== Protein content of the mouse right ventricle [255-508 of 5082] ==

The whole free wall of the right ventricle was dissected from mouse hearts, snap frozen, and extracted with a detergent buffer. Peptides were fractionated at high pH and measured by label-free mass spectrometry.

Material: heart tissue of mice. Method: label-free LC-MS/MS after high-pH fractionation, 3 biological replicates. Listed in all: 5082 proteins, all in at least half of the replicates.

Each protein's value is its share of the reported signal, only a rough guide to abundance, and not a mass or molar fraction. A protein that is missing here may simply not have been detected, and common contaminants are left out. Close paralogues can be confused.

P4hb, Protein disulfide-isomerase	0.072%
Lgals1, Galectin-1	0.072%
Ahsg, Alpha-2-HS-glycoprotein	0.071%
Macrod1, ADP-ribose glycohydrolase MACROD1	0.071%
Hspg2, perlecan (heparan sulfate proteoglycan 2)	0.071%
Cd36, Platelet glycoprotein 4	0.069%
Anxa5, Annexin A5	0.068%
Ndufs4, NADH dehydrogenase (ubiquinone) Fe-S protein 4	0.068%
Mccc2, Methylcrotonoyl-CoA carboxylase beta chain, mitochondrial	0.068%
Gdi2, Rab GDP dissociation inhibitor beta	0.067%
Selenbp1, Methanethiol oxidase	0.067%
Gc, Vitamin D-binding protein	0.066%
Glud1, Glutamate dehydrogenase 1, mitochondrial	0.065%
Ppp2r1a, Serine/threonine-protein phosphatase 2A 65 kDa regulatory subunit A alpha isoform	0.064%
Ehd4, EH domain-containing protein 4	0.064%
Suclg2, Succinate--CoA ligase [GDP-forming] subunit beta, mitochondrial	0.064%
Atp5f1d, ATP synthase F(1) complex subunit delta, mitochondrial	0.063%
Wdr1, WD repeat-containing protein 1	0.063%
Oat, Ornithine aminotransferase, mitochondrial	0.062%
Akr1b10, aldo-keto reductase family 1, member B10 (aldose reductase)	0.062%
Ndufb5, NADH dehydrogenase [ubiquinone] 1 beta subcomplex subunit 5, mitochondrial	0.061%
Atp5mj, ATP synthase F(0) complex subunit j, mitochondrial	0.061%
Ehd2, EH domain-containing protein 2	0.06%
Cltc, Clathrin heavy chain 1	0.06%
Clybl, Citramalyl-CoA lyase, mitochondrial	0.059%
Acad12, acyl-Coenzyme A dehydrogenase family, member 12	0.059%
Serpina1c, serine (or cysteine) peptidase inhibitor, clade A, member 1C	0.059%
Ndufb7, NADH dehydrogenase [ubiquinone] 1 beta subcomplex subunit 7	0.059%
Lmna, Prelamin-A/C	0.059%
Gstk1, Glutathione S-transferase kappa 1	0.059%
Ndufb3, NADH dehydrogenase [ubiquinone] 1 beta subcomplex subunit 3	0.059%
Gstp1/Gstp2, Glutathione S-transferase P 1	0.059%
Hspb6, Heat shock protein beta-6	0.059%
Letm1, Mitochondrial proton/calcium exchanger protein	0.059%
Cat, Catalase	0.059%
Agl, amylo-1,6-glucosidase, 4-alpha-glucanotransferase	0.058%
Cox6a2, Cytochrome c oxidase subunit 6A2, mitochondrial	0.058%
Fga, Fibrinogen alpha chain	0.058%
Hpx, Hemopexin	0.057%
Myh3, Myosin-3	0.056%
Flna, Filamin-A	0.056%
Dpysl2, Dihydropyrimidinase-related protein 2	0.055%
Hspa4, heat shock protein 4	0.055%
Hibadh, 3-hydroxyisobutyrate dehydrogenase, mitochondrial	0.055%
Dnm1l, dynamin 1-like	0.055%
Ppa2, Inorganic pyrophosphatase 2, mitochondrial	0.055%
Txn, Thioredoxin	0.053%
Serpina1e, Alpha-1-antitrypsin 1-5	0.053%
Samm50, Sorting and assembly machinery component 50 homolog	0.053%
Scp2, Sterol carrier protein 2	0.053%
Reep5, receptor accessory protein 5	0.053%
Stip1, Stress-induced-phosphoprotein 1	0.053%
Apoa4, Apolipoprotein A-IV	0.053%
Ctsd, Cathepsin D	0.052%
Hmgb1, High mobility group protein B1	0.052%
Mmut, Methylmalonyl-CoA mutase, mitochondrial	0.052%
Dbt, Lipoamide acyltransferase component of branched-chain alpha-keto acid dehydrogenase complex, mitochondrial	0.052%
Ak2, Adenylate kinase 2, mitochondrial	0.052%
Des, Desmin	0.052%
Hsp90b1, Endoplasmin	0.052%
Hint2, Adenosine 5'-monophosphoramidase HINT2	0.051%
Atp5if1, ATPase inhibitor, mitochondrial	0.05%
Pdlim5, PDZ and LIM domain protein 5	0.05%
Afg3l2, Mitochondrial inner membrane m-AAA protease component AFG3L2	0.049%
Cfl1, cofilin 1, non-muscle	0.049%
Auh, AU RNA binding protein/enoyl-coenzyme A hydratase	0.049%
Atp1b1, Sodium/potassium-transporting ATPase subunit beta-1	0.049%
Cavin4, Caveolae-associated protein 4	0.049%
Dbi, diazepam binding inhibitor	0.048%
Hnrnpa2b1, Heterogeneous nuclear ribonucleoproteins A2/B1	0.047%
Apool, MICOS complex subunit Mic27	0.047%
Lamb1, Laminin subunit beta-1	0.047%
Lamc1, laminin, gamma 1	0.047%
Dsp, Desmoplakin	0.046%
Bcat2, Branched-chain-amino-acid aminotransferase, mitochondrial	0.046%
Cavin2, Caveolae-associated protein 2	0.046%
Eif5a, Eukaryotic translation initiation factor 5A-1	0.045%
Aldh5a1, Succinate-semialdehyde dehydrogenase, mitochondrial	0.045%
Fgg, Fibrinogen gamma chain	0.045%
Fam162a, Protein FAM162A	0.045%
Grpel1, GrpE protein homolog 1, mitochondrial	0.045%
Rps3a, Small ribosomal subunit protein eS1	0.044%
Plec, Plectin	0.044%
Tuba1b, Tubulin alpha-1B chain	0.044%
Eci2, Enoyl-CoA delta isomerase 2	0.043%
H1-0, Histone H1.0	0.043%
Ckb, Creatine kinase B-type	0.043%
Pdgfrb, Platelet-derived growth factor receptor beta	0.042%
Ak3, GTP:AMP phosphotransferase AK3, mitochondrial	0.042%
Trap1, Heat shock protein 75 kDa, mitochondrial	0.042%
Rps9, Small ribosomal subunit protein uS4	0.042%
Mtatp8, ATP synthase F(0) complex subunit 8	0.042%
Maob, Amine oxidase [flavin-containing] B	0.041%
Arhgdia, Rho GDP-dissociation inhibitor 1	0.041%
Ces1d, Carboxylesterase 1D	0.041%
Unc45b, Protein unc-45 homolog B	0.041%
Eprs1, Bifunctional glutamate/proline--tRNA ligase	0.041%
Actn4, Alpha-actinin-4	0.041%
Ehd1, EH domain-containing protein 1	0.04%
Adh5, Alcohol dehydrogenase class-3	0.04%
Rps3, Small ribosomal subunit protein uS3	0.04%
Fgb, Fibrinogen beta chain	0.04%
Spta1, Spectrin alpha chain, erythrocytic 1	0.04%
Cfl2, Cofilin-2	0.04%
Gsto1, Glutathione S-transferase omega-1	0.039%
Cct2, T-complex protein 1 subunit beta	0.039%
Spr, sepiapterin reductase	0.039%
Cct4, T-complex protein 1 subunit delta	0.039%
Tcp1, T-complex protein 1 subunit alpha	0.039%
Ktn1, kinectin 1	0.039%
Rpl7, Large ribosomal subunit protein uL30	0.038%
Rpl4, Large ribosomal subunit protein uL4	0.038%
Rpl7a, Large ribosomal subunit protein eL8	0.038%
Cct3, T-complex protein 1 subunit gamma	0.038%
Rplp2, Large ribosomal subunit protein P2	0.038%
Cct8, T-complex protein 1 subunit theta	0.038%
Kng1, kininogen 1	0.038%
Rpl3l, Large ribosomal subunit protein uL3-like	0.037%
Uqcr10, Cytochrome b-c1 complex subunit 9	0.037%
Ddt, D-dopachrome decarboxylase	0.037%
Bsg, Basigin	0.037%
Nampt, Nicotinamide phosphoribosyltransferase	0.037%
Glo1, glyoxalase 1	0.036%
Rpl5, Large ribosomal subunit protein uL18	0.036%
Vapb, vesicle-associated membrane protein, associated protein B and C	0.036%
Hsp90aa1, Heat shock protein HSP 90-alpha	0.036%
Calr, Calreticulin	0.036%
Acad9, Complex I assembly factor ACAD9, mitochondrial	0.036%
Serpinb6a, serine (or cysteine) peptidase inhibitor, clade B, member 6a	0.035%
Kgd4, Alpha-ketoglutarate dehydrogenase component 4	0.035%
Pcbp1, Poly(rC)-binding protein 1	0.035%
Me3, NADP-dependent malic enzyme, mitochondrial	0.035%
Npepps, Puromycin-sensitive aminopeptidase	0.035%
Serpinc1, Antithrombin-III	0.035%
Cct5, T-complex protein 1 subunit epsilon	0.035%
Apoo, MICOS complex subunit Mic26	0.035%
Eef1d, eukaryotic translation elongation factor 1 delta (guanine nucleotide exchange protein)	0.034%
Gsn, Gelsolin	0.034%
Slc25a20, Mitochondrial carnitine/acylcarnitine carrier protein	0.034%
Gfm1, Elongation factor G, mitochondrial	0.034%
Hnrnpk, Heterogeneous nuclear ribonucleoprotein K	0.034%
Ndufa11, NADH dehydrogenase (ubiquinone) 1 alpha subcomplex 11	0.034%
Mylk3, Myosin light chain kinase 3	0.034%
Apoa2, Apolipoprotein A-II	0.033%
Esd, S-formylglutathione hydrolase	0.033%
Acadsb, Short/branched chain specific acyl-CoA dehydrogenase, mitochondrial	0.033%
Coq6, Ubiquinone biosynthesis monooxygenase COQ6, mitochondrial	0.033%
Rps12-ps3, ribosomal protein S12, pseudogene 3	0.033%
Idh1, Isocitrate dehydrogenase [NADP] cytoplasmic	0.032%
Acad8, acyl-Coenzyme A dehydrogenase family, member 8	0.032%
Iars2, Isoleucine--tRNA ligase, mitochondrial	0.032%
Map4, Microtubule-associated protein 4	0.032%
Apoe, Apolipoprotein E	0.032%
Rps4x, Small ribosomal subunit protein eS4	0.032%
Plin3, Perilipin-3	0.032%
Ndufb6, NADH dehydrogenase [ubiquinone] 1 beta subcomplex subunit 6	0.032%
Eef1g, Elongation factor 1-gamma	0.032%
Tpt1, Translationally-controlled tumor protein	0.032%
Mpc1, Mitochondrial pyruvate carrier 1	0.032%
Lap3, Cytosol aminopeptidase	0.031%
Rps19, Small ribosomal subunit protein eS19	0.031%
Mif, Macrophage migration inhibitory factor	0.031%
Bdh1, D-beta-hydroxybutyrate dehydrogenase, mitochondrial	0.031%
Tf, Serotransferrin	0.031%
Calm1, calmodulin 1	0.031%
Ttr, Transthyretin	0.03%
Abhd11, sn-1-specific diacylglycerol lipase ABHD11	0.03%
Hsd17b4, Peroxisomal multifunctional enzyme type 2	0.03%
Rnh1, Ribonuclease inhibitor	0.03%
Serpinh1, Serpin H1	0.03%
Taldo1, Transaldolase	0.03%
Adssl1, adenylosuccinate synthetase like 1	0.03%
Tns1, Tensin-1	0.03%
Pcx, pyruvate carboxylase	0.03%
Eif4a1, Eukaryotic initiation factor 4A-I	0.03%
Rpl8, Large ribosomal subunit protein uL2	0.029%
Fabp5, Fatty acid-binding protein 5	0.029%
Rps8, Small ribosomal subunit protein eS8	0.029%
Rpsa, Small ribosomal subunit protein uS2	0.029%
Cox17, Cytochrome c oxidase copper chaperone	0.029%
Cbr4, 3-oxoacyl-[acyl-carrier-protein] reductase	0.029%
Gm3839, predicted pseudogene 3839	0.029%
Dglucy, D-glutamate cyclase, mitochondrial	0.029%
Rpl10/Rpl10l, Large ribosomal subunit protein uL16	0.029%
Timm44, Mitochondrial import inner membrane translocase subunit TIM44	0.029%
Sptb, spectrin beta, erythrocytic	0.029%
Sirt5, NAD-dependent protein deacylase sirtuin-5, mitochondrial	0.029%
Tgm2, Protein-glutamine gamma-glutamyltransferase 2	0.029%
Atad3a, ATPase family AAA domain-containing protein 3A	0.029%
Gsta4, Glutathione S-transferase A4	0.029%
Plg, Plasminogen	0.029%
Adk, Adenosine kinase	0.028%
Clic4, Chloride intracellular channel protein 4	0.028%
Rps16, Small ribosomal subunit protein uS9	0.028%
Fermt2, Fermitin family homolog 2	0.028%
Bckdha, branched chain ketoacid dehydrogenase E1, alpha polypeptide	0.028%
Psma7, Proteasome subunit alpha type-7	0.028%
Tagln2, Transgelin-2	0.028%
Cct6a, chaperonin containing Tcp1, subunit 6a (zeta)	0.028%
Rps2, Small ribosomal subunit protein uS5	0.028%
Fkbp1a, Peptidyl-prolyl cis-trans isomerase FKBP1A	0.028%
Tpm4, Tropomyosin alpha-4 chain	0.028%
Hsd17b8, (3R)-3-hydroxyacyl-CoA dehydrogenase	0.028%
Rpl6, Large ribosomal subunit protein eL6	0.028%
Pmpca, Mitochondrial-processing peptidase subunit alpha	0.028%
Ctnna1, Catenin alpha-1	0.028%
Txlnb, Beta-taxilin	0.028%
Psap, prosaposin	0.027%
Dysf, Dysferlin	0.027%
Sorbs2, sorbin and SH3 domain containing 2	0.027%
Pdcd6ip, Programmed cell death 6-interacting protein	0.027%
Grhpr, Glyoxylate reductase/hydroxypyruvate reductase	0.027%
Cox7a2, Cytochrome c oxidase subunit 7A2, mitochondrial	0.027%
Dars1, Aspartate--tRNA ligase, cytoplasmic	0.027%
Mtx2, Metaxin-2	0.027%
Rpl10a, ribosomal protein L10A	0.027%
Acaa1a/Acaa1b, 3-ketoacyl-CoA thiolase A, peroxisomal	0.027%
Aco1, Cytoplasmic aconitate hydratase	0.027%
Ank1, ankyrin 1, erythroid	0.027%
Nid1, Nidogen-1	0.027%
Txnrd2, thioredoxin reductase 2	0.027%
Cbr1, Carbonyl reductase [NADPH] 1	0.026%
Ilk, Scaffold protein ILK	0.026%
Itgb1, Integrin beta-1	0.026%
Rps6, Small ribosomal subunit protein eS6	0.026%
Rrbp1, ribosome binding protein 1	0.026%
Pabpc4, poly(A) binding protein, cytoplasmic 4	0.026%
Slmap, Sarcolemmal membrane-associated protein	0.026%
Rtn4ip1, reticulon 4 interacting protein 1	0.026%
Jph2, Junctophilin-2	0.026%
Pgam1, Phosphoglycerate mutase 1	0.026%
Blvrb, Flavin reductase (NADPH)	0.026%
Adprhl1, Inactive ADP-ribosyltransferase ARH2	0.026%
Rps20, Small ribosomal subunit protein uS10	0.026%
Crip1, Cysteine-rich protein 1	0.026%
Coq7, NADPH-dependent 3-demethoxyubiquinone 3-hydroxylase, mitochondrial	0.026%
Msrb2, Methionine-R-sulfoxide reductase B2, mitochondrial	0.026%
Gm5641, predicted gene 5641	0.026%
Xirp1, xin actin-binding repeat containing 1	0.025%
Mrpl12, Large ribosomal subunit protein bL12m	0.025%
Fkbp3, Peptidyl-prolyl cis-trans isomerase FKBP3	0.025%
Acox1, Peroxisomal acyl-coenzyme A oxidase 1	0.025%
Gpd1, Glycerol-3-phosphate dehydrogenase [NAD(+)], cytoplasmic	0.025%
Taco1, Translational activator of cytochrome c oxidase 1	0.025%
Ptges2, Prostaglandin E synthase 2	0.025%
Cct7, T-complex protein 1 subunit eta	0.025%
Pacsin2, Protein kinase C and casein kinase substrate in neurons protein 2	0.025%
Fahd1, Oxaloacetate tautomerase FAHD1, mitochondrial	0.025%
Psme1, Proteasome activator complex subunit 1	0.025%
Rps7, Small ribosomal subunit protein eS7	0.025%
Mpi, Mannose-6-phosphate isomerase	0.025%
Atp1a2, Sodium/potassium-transporting ATPase subunit alpha-2	0.025%
Tpm3, tropomyosin 3, gamma	0.024%
Dstn, Destrin	0.024%